Asph (Aspartyl beta-hydroxylase, isoform L), Drosophila melanogaster [A0A0B4KFS5]

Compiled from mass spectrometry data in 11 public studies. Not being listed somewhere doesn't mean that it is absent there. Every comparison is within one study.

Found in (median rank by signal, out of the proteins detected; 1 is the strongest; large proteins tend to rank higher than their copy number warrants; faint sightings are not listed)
- flight muscle	no. 780 of 2200 (1 study)
- whole body	no. 940 of 3100 (3 studies, 730 to 1100)
- larva	no. 1800 of 5100 (2 studies, 1300 to 2200)
- head	no. 2200 of 5100 (2 studies, 1800 to 2600)
- prepupa	no. 2600 of 6900 (1 study)
- testis	no. 2800 of 5700 (1 study)
- S2R+ cells	no. 2900 of 4300 (1 study)

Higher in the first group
- salm knockdown vs wild type, in indirect flight muscles of adult Drosophila melanogaster: 3.3-fold (n=2)
- heterozygous dilp1 mutation vs mtDNA mutator alone, in whole third instar Drosophila melanogaster larvae: 1.5-fold (n=4)

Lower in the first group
- POLγ exonuclease-deficient mtDNA mutator vs tamas wild-type control, in whole third instar Drosophila melanogaster larvae: 1.5-fold (n=4)
- Fl(2)d knockdown vs lacZ control knockdown, in Drosophila S2R+ cells: 1.5-fold (n=4)

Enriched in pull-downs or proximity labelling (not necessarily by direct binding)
- Golgi Mgat2-TurboID vs cytosolic V5-TurboID labeling, in NeutrAvidin pull-downs of biotinylated proteins from fat body of Drosophila melanogaster larvae 6 h after wing imaginal disc ablation: 120-fold (n=3)
- ER BirA*G3-ER vs cytosolic V5-TurboID labeling, in NeutrAvidin pull-downs of biotinylated proteins from fat body of Drosophila melanogaster larvae 6 h after wing imaginal disc ablation: 170-fold (n=3)
- Golgi Mgat2-TurboID vs cytosolic V5-TurboID labeling, in NeutrAvidin pull-downs of biotinylated proteins from fat body of Drosophila melanogaster larvae 0 h after wing imaginal disc ablation: 300-fold (n=3)
- ER BirA*G3-ER vs cytosolic V5-TurboID labeling, in NeutrAvidin pull-downs of biotinylated proteins from fat body of Drosophila melanogaster larvae 0 h after wing imaginal disc ablation: 310-fold (n=3)
- Golgi Mgat2-TurboID vs lacZ without TurboID, in NeutrAvidin pull-downs of biotinylated proteins from fat body of non-ablated Drosophila melanogaster larvae, sampled at the 6 h time point: quantified only in Golgi Mgat2-TurboID (n=3)

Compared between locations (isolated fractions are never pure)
- jump muscle vs flight muscle, in Drosophila melanogaster: 9.1-fold higher (n=2)